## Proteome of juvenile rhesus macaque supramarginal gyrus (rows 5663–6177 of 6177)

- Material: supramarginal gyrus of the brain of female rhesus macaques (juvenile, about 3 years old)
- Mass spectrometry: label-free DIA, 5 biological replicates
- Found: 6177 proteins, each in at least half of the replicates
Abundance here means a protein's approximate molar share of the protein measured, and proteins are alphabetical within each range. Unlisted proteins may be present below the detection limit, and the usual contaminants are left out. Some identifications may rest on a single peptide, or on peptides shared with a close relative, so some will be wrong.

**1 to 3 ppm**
id	description
A0A0H4LDQ5	Immunglobulin light chain variable region
A0A0H4LVA9	Immunglobulin light chain variable region
A0A1D5Q0T0	
A0A1D5Q211	
A0A1D5Q2I1	
A0A1D5Q2L2	
A0A1D5Q317	
A0A1D5Q331	
A0A1D5Q386	
A0A1D5Q3X8	
A0A1D5Q4F4	
A0A1D5Q4H9	
A0A1D5Q4I2	
A0A1D5Q4N2	
A0A1D5Q4R0	
A0A1D5Q4T1	
A0A1D5Q686	
A0A1D5Q6B5	
A0A1D5Q6V5	
A0A1D5Q7V1	
A0A1D5Q8T8	
A0A1D5Q9H7	
A0A1D5QBC9	
A0A1D5QDJ3	
A0A1D5QE99	
A0A1D5QJ79	
A0A1D5QKD9	
A0A1D5QMP9	
A0A1D5QNT8	
A0A1D5QP03	
A0A1D5QPF5	
A0A1D5QRM5	
A0A1D5QSP8	
A0A1D5QUU7	
A0A1D5QW71	
A0A1D5QY08	
A0A1D5QY74	
A0A1D5QZV7	
A0A1D5R1J2	
A0A1D5R3S4	
A0A1D5R689	
A0A1D5RA99	
A0A1D5RAY5	
A0A1D5RBI6	
A0A1D5RD43	
A0A1D5RD58	
A0A1D5RDD3	
A0A1D5RFE5	
A0A1D5RFU2	
A0A1D5RGK5	
A0A1D5RH92	
A0A1D5RHK8	
A0A1D5RIV7	
A0A1D5RJG2	
A0A1D5RJP1	
A0A1D5RKP9	
AATK	non-specific serine/threonine protein kinase
ABCB4	ATP binding cassette subfamily B member 4
ABCC8	ATP-binding cassette sub-family C member 8
ABHD3	Phospholipase ABHD3
ACAD11	Acyl-CoA dehydrogenase family member 11
ACAP3	Arf-GAP with coiled-coil, ANK repeat and PH domain-containing protein
ACSM3	medium-chain acyl-CoA ligase
ADAM17	Disintegrin and metalloproteinase domain-containing protein 17
ADHFE1	Hydroxyacid-oxoacid transhydrogenase, mitochondrial
ADNP	Activity-dependent neuroprotector homeobox protein
ADPGK	ADP-dependent glucokinase
AHCTF1	AT-hook containing transcription factor 1
AKAP9	A-kinase anchoring protein 9
AKT2	non-specific serine/threonine protein kinase
ALG2	Alpha-1,3/1,6-mannosyltransferase ALG2
ALG9	Mannosyltransferase
ANAPC4	Anaphase-promoting complex subunit 4
ANKRD17	Ankyrin repeat domain-containing protein 17
ANKRD34B	Ankyrin repeat domain 34B
ANPEP	Aminopeptidase
AP5B1	AP-5 complex subunit beta-1
APC2	Adenomatous polyposis coli protein 2
APOB	Apolipoprotein B-100
ARAP2	Arf-GAP with Rho-GAP domain, ANK repeat and PH domain-containing protein 2
ARHGAP12	Rho GTPase-activating protein 12
ARHGEF10L	Rho guanine nucleotide exchange factor 10-like protein
ARIH2	RBR-type E3 ubiquitin transferase
ASCC1	Activating signal cointegrator 1 complex subunit 1
ASF1A	Anti-silencing function 1A histone chaperone
ATG12	Ubiquitin-like protein ATG12
ATG4C	Cysteine protease
ATP11A	Phospholipid-transporting ATPase
ATRX	Transcriptional regulator ATRX
BCAS2	Pre-mRNA-splicing factor SPF27
BCO2	Carotenoid-cleaving dioxygenase, mitochondrial
BICD1	BICD cargo adaptor 1
BLTP3A	Bridge-like lipid transfer protein family member 3A
BOP1	Ribosome biogenesis protein BOP1
BTBD9	BTB/POZ domain-containing protein 9
BYSL	Bystin like
C1QB	Complement C1q B chain
C1QL2	Adiponectin I
C4BPA	C4b-binding protein alpha chain
C7	Complement component C7
CABIN1	Calcineurin binding protein 1
CAMK1G	Calcium/calmodulin-dependent protein kinase type 1G
CBX6	Chromobox 6
CC2D1B	Coiled-coil and C2 domain-containing protein 1B
CCDC28A	Coiled-coil domain containing 28A
CD151	Tetraspanin
CD2AP	CD2 associated protein
CD44	CD44 antigen
CDC23	Cyclosome subunit 8
CDC27	Cell division cycle protein 27 homolog
CDH7	Cadherin 7
CHAMP1	Chromosome alignment-maintaining phosphoprotein 1
CHST9	Carbohydrate sulfotransferase
CIBAR1	CBY1 interacting BAR domain containing 1
CLIP4	CAP-Gly domain containing linker protein family member 4
CNNM2	Metal transporter
CNNM3	Metal transporter
COA4	Coiled-coil-helix-coiled-coil-helix domain-containing protein 8
COL4A4	Collagen type IV alpha 4 chain
CP	Ceruloplasmin
CPSF2	Cleavage and polyadenylation specificity factor subunit 2
CRH	Corticoliberin
CTR9	RNA polymerase-associated protein CTR9 homolog
CWC27	Spliceosome-associated protein CWC27 homolog
CWF19L1	CWF19-like protein 1
DAPK1	Death-associated protein kinase 1
DCAF11	DDB1- and CUL4-associated factor 11
DCUN1D3	DCN1-like protein
DDX28	ATP-dependent RNA helicase
DENND4C	DENN domain containing 4C
DENND5A	DENN domain containing 5A
DEPDC5	GATOR1 complex protein DEPDC5
DERA	Deoxyribose-phosphate aldolase
DES	Desmin
DGKD	Diacylglycerol kinase
DHX57	Putative ATP-dependent RNA helicase DHX57
DNAJC2	DnaJ homolog subfamily C member 2
DNAJC28	DnaJ heat shock protein family (Hsp40) member C28
DNAJC30	DnaJ homolog subfamily C member 30, mitochondrial
DNPH1	2'-deoxynucleoside 5'-phosphate N-hydrolase 1
DOLK	dolichol kinase
DOP1A	DOP1 leucine zipper like protein A
DPF1	Double PHD fingers 1
DTNB	Dystrobrevin
DYM	Dymeclin
DYNC2I2	Cytoplasmic dynein 2 intermediate chain 2
ECM1	Extracellular matrix protein 1
EGK_00105	45 kDa calcium-binding protein
EGK_00764	FYVE-type domain-containing protein
EGK_01102	PPM-type phosphatase domain-containing protein
EGK_01337	Integrator complex subunit 3
EGK_02484	E3 ubiquitin-protein ligase
EGK_02527	XK-related protein
EGK_03925	Calcium-activated potassium channel subunit beta
EGK_03953	Palmitoyltransferase
EGK_06115	Neuroblast differentiation-associated protein AHNAK
EGK_06782	Protocadherin Fat 3
EGK_07170	F-box domain-containing protein
EGK_08216	Zinc phosphodiesterase ELAC protein 2
EGK_09114	UBX domain-containing protein
EGK_12629	Exportin-6
EGK_12806	Metallothionein
EGK_13548	Carboxylic ester hydrolase
EGK_13890	D-ribitol-5-phosphate cytidylyltransferase
EGK_14765	Antigen peptide transporter 1
EGK_14810	Ankyrin repeat and SAM domain-containing protein 1A
EGK_14957	Adenosine 3'-phospho 5'-phosphosulfate transporter 1
EGK_15166	Midasin
EGK_15697	Ovarian zinc finger protein
EGK_16235	Kynurenine/alpha-aminoadipate aminotransferase, mitochondrial
EGK_17622	Dual specificity mitogen-activated protein kinase kinase 5
EGK_18238	trans-L-3-hydroxyproline dehydratase
EGK_18262	C2 domain-containing protein
EGK_18439	Galactocerebrosidase
EGK_18661	Mammalian defensins domain-containing protein
EGK_19156	Ribonucleases P/MRP protein subunit POP1
EGR3	Early growth response protein 3
EIF4E3	Eukaryotic translation initiation factor 4E type 3
ELMOD2	ELMO domain containing 2
ENPP2	Autotaxin
ENPP5	Ectonucleotide pyrophosphatase/phosphodiesterase family member 5
EOGT	EGF domain-specific O-linked N-acetylglucosamine transferase
ERAP1	Aminopeptidase
ESAM	Endothelial cell-selective adhesion molecule
ETNK1	ethanolamine kinase
ETNPPL	Ethanolamine-phosphate phospho-lyase
EXOSC6	Exosome complex component MTR3
F13A1	Coagulation factor XIII A chain
F6Q3E3	
F6Q8F4	
F6QYY5	
F6RCZ5	
F6TKK7	
F6VAZ7	
F6VDM0	
F6VE23	
F6VJV3	
F6Z4W6	
F7A818	
F7AS16	
F7B5X0	
F7BKH1	
F7C878	
F7CSD2	
F7D8B2	
F7DAV9	
F7EAG7	
F7ED82	
F7ESS2	
F7F708	
F7FKQ9	
F7G2D8	
F7GAP2	
F7GVL9	
F7GVP1	
F7H051	
F7H115	
F7HJY6	
FAM107B	Family with sequence similarity 107 member B
FAM234A	Protein FAM234A
FAM83D	Probable ATP-dependent RNA helicase DHX35
FBXL17	F-box/LRR-repeat protein 17
FKBP9	peptidylprolyl isomerase
FLNC	Filamin C
FLRT1	Leucine-rich repeat transmembrane protein FLRT1
FRYL	FRY like transcription coactivator
G7MHH0	
G7MS36	
GANC	Glucosidase alpha, neutral C
GDPD2	Glycerophosphodiester phosphodiesterase domain containing 2
GJB6	Gap junction protein
GOLPH3L	Golgi phosphoprotein 3-like
GPC5	Glypican 5
GSG1L	Germ cell-specific gene 1-like protein
GTF2A2	Transcription initiation factor IIA subunit 2
GTF2F1	Transcription initiation factor IIF subunit alpha
GTF2H2	General transcription factor IIH subunit
GTPBP10	GTP-binding protein 10
HACD2	Very-long-chain (3R)-3-hydroxyacyl-CoA dehydratase
HEATR1	HEAT repeat-containing protein 1
HEBP2	Heme-binding protein 2
HMG20A	High mobility group protein 20A
HPS1	HPS1 biosis of lysosomal organelles complex 3 subunit 1
HTR1A	5-hydroxytryptamine receptor 1A
IGFBP2	Insulin-like growth factor-binding protein 2
IGHMBP2	DNA-binding protein SMUBP-2
IKBKB	Inhibitor of nuclear factor kappa B kinase subunit beta
INPP4B	phosphatidylinositol-3,4-bisphosphate 4-phosphatase
INPP5E	Phosphatidylinositol polyphosphate 5-phosphatase type IV
INPP5F	Inositol polyphosphate-5-phosphatase F
IPO13	Importin-13
IRF2BP1	Interferon regulatory factor 2-binding protein 1
ITGA3	Integrin subunit alpha 3
ITPR1	Inositol 1,4,5-trisphosphate receptor
JMY	Junction mediating and regulatory protein, p53 cofactor
KCTD6	Potassium channel tetramerization domain containing 6
KIDINS220	Kinase D interacting substrate 220
KIFC2	Kinesin-like protein
KLHDC4	Kelch domain-containing protein 4 isoform 1
KPNA5	Importin subunit alpha
KPTN	Kaptin, actin binding protein
LGI4	Leucine-rich repeat LGI family member 4
LHFPL2	LHFPL tetraspan subfamily member 2 protein
LIMS2	LIM and senescent cell antigen-like-containing domain protein
LMAN2L	Lectin, mannose binding 2 like
LMBR1L	Limb development membrane protein 1 like
LOC106994601	Signal peptide peptidase like 2B
LOC697670	Endosome/lysosome-associated apoptosis and autophagy regulator 1
LRP8	Low-density lipoprotein receptor-related protein 8
LRRC14	Leucine-rich repeat-containing protein 14
LRRC8C	Volume-regulated anion channel subunit LRRC8C
LRRC8D	Volume-regulated anion channel subunit LRRC8D
LRRN1	Leucine rich repeat neuronal 1
LYST	Lysosomal-trafficking regulator
MCC	MCC regulator of WNT signaling pathway
MDGA1	MAM domain-containing glycosylphosphatidylinositol anchor protein 1
MDM1	Nuclear protein MDM1
MED11	Mediator of RNA polymerase II transcription subunit 11
MED29	Mediator of RNA polymerase II transcription subunit 29
MEGF10	Multiple epidermal growth factor-like domains protein 10
MEGF9	Multiple epidermal growth factor-like domains protein 9
METTL13	eEF1A lysine and N-terminal methyltransferase
METTL14	N(6)-adenosine-methyltransferase non-catalytic subunit METTL14
MFGE8	Milk fat globule EGF and factor V/VIII domain containing
MFSD10	Major facilitator superfamily domain-containing protein 10
MGMT	Methylated-DNA--protein-cysteine methyltransferase
MLLT11	Protein AF1q
MOCS3	Adenylyltransferase and sulfurtransferase MOCS3
MRFAP1	MORF4 family-associated protein 1
MRPL33	Large ribosomal subunit protein bL33m
MRPL57	Mitochondrial ribosomal protein L57
MRPS18C	Small ribosomal subunit protein bS18m
MSANTD3	Myb/SANT-like DNA-binding domain-containing protein 3
MSMO1	C-4 methylsterol oxidase isoform 1
MTG2	Mitochondrial ribosome-associated GTPase 2
NADSYN1	Glutamine-dependent NAD(+) synthetase
NAV3	Neuron navigator 3
NFAT5	Nuclear factor of activated T-cells 5
NFIX	Nuclear factor 1
NOP10	H/ACA ribonucleoprotein complex subunit 3
NR2C2	Nuclear receptor subfamily 2 group C member 2
NRIP2	Nuclear receptor interacting protein 2
NRIP3	Nuclear receptor-interacting protein 3
NRP2	Neuropilin
OARD1	ADP-ribose glycohydrolase OARD1
ORMDL3	ORMDL sphingolipid biosynthesis regulator 3
OSGEPL1	N(6)-L-threonylcarbamoyladenine synthase
PALM3	Paralemmin 3
PAXX	PAXX non-homologous end joining factor
PCDH8	Protocadherin-8
PCIF1	mRNA (2'-O-methyladenosine-N(6)-)-methyltransferase
PDGFRB	Platelet-derived growth factor receptor beta
PDS5A	PDS5 cohesin associated factor A
PDS5B	PDS5 cohesin associated factor B
PENK	Proenkephalin-A
PHAX	Phosphorylated adapter RNA export protein
PHC3	Polyhomeotic homolog 3
PHIP	PH-interacting protein
PHLDB1	Pleckstrin homology-like domain family B member 1
PLD2	Phospholipase
PLEKHM2	Pleckstrin homology domain-containing family M member 2
PLXDC2	Plexin domain containing 2
POGZ	Pogo transposable element with ZNF domain
POLR2C	DNA-directed RNA polymerase II subunit RPB3
PPP1R3D	Protein phosphatase 1 regulatory subunit
PPP4R3A	SMEK homolog 1
PRKCZ	Protein kinase C zeta
PRMT7	Protein arginine N-methyltransferase
PRORP	Mitochondrial ribonuclease P catalytic subunit
PSMG3	Proteasome assembly chaperone 3
PSRC1	Proline and serine rich coiled-coil 1
PTPN2	Tyrosine-protein phosphatase non-receptor type
Q6IUG3	glyceraldehyde-3-phosphate dehydrogenase (phosphorylating)
R3HDM1	R3H domain containing 1
RABEP2	Rab GTPase-binding effector protein 2
RAPGEF3	Rap guanine nucleotide exchange factor 3
RASA3	Ras GTPase-activating protein 3
RBCK1	RANBP2-type and C3HC4-type zinc finger containing 1
RELN	Reelin
RETREG3	Reticulophagy regulator family member 3
RETSAT	All-trans-retinol 13,14-reductase
RGS10	Regulator of G protein signaling 10
RHCG	Ammonium transporter Rh type C
RHOF	Ras homolog family member F, filopodia associated
RHOQ	Rho-related GTP-binding protein RhoQ
RHPN2	Rhophilin-2
RICTOR	RPTOR independent companion of MTOR complex 2
RMDN2	Regulator of microtubule dynamics protein 2
RND1	Rho-related GTP-binding protein Rho6
RNF146	E3 ubiquitin-protein ligase
RNF220	E3 ubiquitin-protein ligase RNF220
ROBO1	Roundabout guidance receptor 1
RUNDC1	RUN domain-containing protein 1
SAA4	Serum amyloid A protein
SAP18	Histone deacetylase complex subunit SAP18
SAP30BP	SAP30 binding protein
SARAF	Store-operated calcium entry-associated regulatory factor
SCAF4	SR-related CTD associated factor 4
SCAF8	SR-related CTD associated factor 8
SDAD1	Protein SDA1
SDF2	Stromal cell-derived factor 2
SEC14L1	SEC14-like protein 1
SERPINH1	Serpin H1
SGSM3	Small G protein signaling modulator 3
SIN3B	Paired amphipathic helix protein Sin3b
SLC13A3	Solute carrier family 13 member 3
SLC6A12	Transporter
SLC7A10	Asc-type amino acid transporter 1
SLFN5	Schlafen family member 5
SLITRK3	SLIT and NTRK like family member 3
SLITRK4	SLIT and NTRK like family member 4
SMARCA1	SWI/SNF related, matrix associated, actin dependent regulator of chromatin, subfamily a, member 1
SMCHD1	Structural maintenance of chromosomes flexible hinge domain-containing protein 1
SMG6	Telomerase-binding protein EST1A
SMUG1	Single-strand selective monofunctional uracil DNA glycosylase
SNUPN	Snurportin-1
SRCAP	Snf2 related CREBBP activator protein
SS18L1	SS18L1 subunit of BAF chromatin remodeling complex
SSH2	protein-serine/threonine phosphatase
SSU72	RNA polymerase II subunit A C-terminal domain phosphatase SSU72
STAC2	SH3 and cysteine-rich domain-containing protein 2
STARD5	StAR related lipid transfer domain containing 5
SUPT7L	STAGA complex 65 subunit gamma
SYNJ2	Synaptojanin-2
TAF15	TATA-box binding protein associated factor 15
TATDN1	Deoxyribonuclease TATDN1
TBC1D23	TBC1 domain family member 23
TCEAL7	Transcription elongation factor A like 7
TES	Testin
TGFB1I1	Transforming growth factor beta-1-induced transcript 1 protein
THADA	tRNA (32-2'-O)-methyltransferase regulator THADA
THEMIS	Thymocyte selection associated
TMED1	Transmembrane p24 trafficking protein 1
TMEM198	Transmembrane protein 198
TMEM68	Transmembrane protein 68
TNRC6B	Trinucleotide repeat containing adaptor 6B
TOMM34	Mitochondrial import receptor subunit TOM34
TRAF6	TNF receptor-associated factor 6
TRIM26	Tripartite motif-containing protein 26
TRMT1	tRNA (guanine(26)-N(2))-dimethyltransferase
TRRAP	Transformation/transcription domain associated protein
TSPYL4	Testis-specific Y-encoded-like protein 4
TTC39B	Tetratricopeptide repeat protein 39B
TTC39C	Tetratricopeptide repeat domain 39C
TTLL12	Tubulin--tyrosine ligase-like protein 12
TUBGCP4	Gamma-tubulin complex component
UBR7	Putative E3 ubiquitin-protein ligase UBR7
UGT8	2-hydroxyacylsphingosine 1-beta-galactosyltransferase
UPF3B	UPF3B regulator of nonsense mediated mRNA decay
USP35	Ubiquitin specific peptidase 35
UTRN	Utrophin
VASN	Vasorin
VASP	Vasodilator stimulated phosphoprotein
VAV3	Proto-oncogene vav
VCPKMT	Protein N-lysine methyltransferase METTL21D
VRK1	Serine/threonine-protein kinase VRK1
VWF	von Willebrand factor
WAC	WW domain-containing adapter protein with coiled-coil
WDR12	Ribosome biogenesis protein WDR12
WDR59	GATOR2 complex protein WDR59
XPR1	Solute carrier family 53 member 1
XRN1	5'-3' exoribonuclease 1
ZC3H4	Zinc finger CCCH domain-containing protein 4
ZEB2	Zinc finger E-box-binding homeobox 2
ZMYM3	Zinc finger MYM-type containing 3

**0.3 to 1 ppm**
id	protein
A0A1D5Q187	
A0A1D5Q2E0	
A0A1D5Q2J0	
A0A1D5QTU2	
A0A1D5QZ54	CCHC-type domain-containing protein
A0A1D5R9T3	
A0A1D5RB14	
A0A1D5RBD9	
A0A1D5RBR4	
A0A1D5RH11	
ABHD13	Protein ABHD13
AFM	Afamin
ALG6	Alpha-1,3-glucosyltransferase
AMD1	S-adenosylmethionine decarboxylase proenzyme
ARHGAP18	Rho GTPase-activating protein 18
ATG4D	Cysteine protease
BID	BH3-interacting domain death agonist
C15orf61	Uncharacterized protein C15orf61
CDC42SE1	CDC42 small effector protein 1
CEP68	Centrosomal protein of 68 kDa
CLCN2	Chloride channel protein 2
CMTR1	Cap-specific mRNA (nucleoside-2'-O-)-methyltransferase 1
CRABP2	Cellular retinoic acid-binding protein 2
CTCF	Transcriptional repressor CTCF
DAXX	Death domain-associated protein 6
DHX32	Putative pre-mRNA-splicing factor ATP-dependent RNA helicase DHX32
DHX38	RNA helicase
DPP7	Dipeptidyl peptidase 2
DUSP15	Dual specificity protein phosphatase 15
EGK_01591	Kinase
EGK_01830	Complement factor H
EGK_08879	Platelet endothelial cell adhesion molecule
EGK_09740	protein-serine/threonine phosphatase
EGK_10356	Neurocan core protein
EGK_11446	Myotubularin-related protein 14
EGK_14763	Antigen peptide transporter 2
EGK_18323	Enhancer of rudimentary homolog
EGK_18596	Inverted formin-2
ENOSF1	Mitochondrial enolase superfamily member 1
ENTPD5	nucleoside diphosphate phosphatase
F6W6K7	
F6XMW4	
F6Z5M8	
F7BHL7	
F7E6W4	
F7F0T6	
F7HF51	
FAM120C	Family with sequence similarity 120 member C
FBXL8	F-box/LRR-repeat protein 8
FGGY	FGGY carbohydrate kinase domain containing
FOXJ3	Forkhead box J3
GALNT16	Polypeptide N-acetylgalactosaminyltransferase
GFRA1	GDNF family receptor alpha-1
GPR37	G protein-coupled receptor 37
KIF18A	Kinesin-like protein
LOC713553	RNA binding motif protein 4B
LYRM2	LYR motif-containing protein 2
MACIR	Macrophage immunometabolism regulator
Mamu-A2	MHC class 1 protein
MED17	Mediator of RNA polymerase II transcription subunit 17
MRPL36	Ribosomal protein
MRPS26	Small ribosomal subunit protein mS26
PARP6	Pyruvate kinase
PDCD11	Protein RRP5 homolog
PES1	Pescadillo homolog
PEX13	Peroxisomal membrane protein PEX13
PSME4	Proteasome activator subunit 4
RXRA	Retinoic acid receptor RXR
SCAP	Sterol regulatory element-binding protein cleavage-activating protein
STK11IP	Serine/threonine-protein kinase 11-interacting protein
SUPT3H	SPT3 homolog, SAGA and STAGA complex component
TATDN3	Putative deoxyribonuclease TATDN3 isoform 1
TBL2	Transducin beta like 2
TLCD3B	TLC domain containing 3B
TMEM132C	Transmembrane protein 132C
TMEM169	Transmembrane protein 169
TNIP1	TNFAIP3-interacting protein 1
TOR1B	Torsin family 1 member B
TPCN1	Voltage-dependent calcium channel protein TPC1
TRIP11	Thyroid hormone receptor interactor 11
UGCG	Ceramide glucosyltransferase
USP6NL	USP6 N-terminal like
UTP18	U3 small nucleolar RNA-associated protein 18 homolog
VXN	Vexin
ZFAND5	AN1-type zinc finger protein 5
ZFP91	E3 ubiquitin-protein ligase ZFP91
ZNF579	Zinc finger protein 579

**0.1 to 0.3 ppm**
gene	protein
ITGA2	Integrin alpha-2
SATB2	DNA-binding protein SATB
ZNF619	Zinc finger protein 619